Title: Danio rerio rcc2 Protein RCC2 homolog [Q6NYE2]

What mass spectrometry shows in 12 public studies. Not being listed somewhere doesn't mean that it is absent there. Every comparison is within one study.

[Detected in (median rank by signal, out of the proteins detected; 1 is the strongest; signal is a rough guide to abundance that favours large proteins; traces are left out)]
  sperm  rank 260 of 4700 (1 study)
  embryo  rank 570 of 5700 (2 studies, 310 to 840)
  PAC2 cells  rank 630 of 6400 (1 study)
  retina  rank 360 of 1300 (1 study)
  testis  rank 540 of 1100 (1 study)
  larva  rank 630 of 1300 (3 studies, 190 to 880)
  endothelial cells  rank 1100 of 2000 (1 study)
  larval trunk  rank 2700 of 5700 (1 study)
  atrium  rank 3200 of 5300 (1 study)
  ventricle  rank 3500 of 5000 (1 study)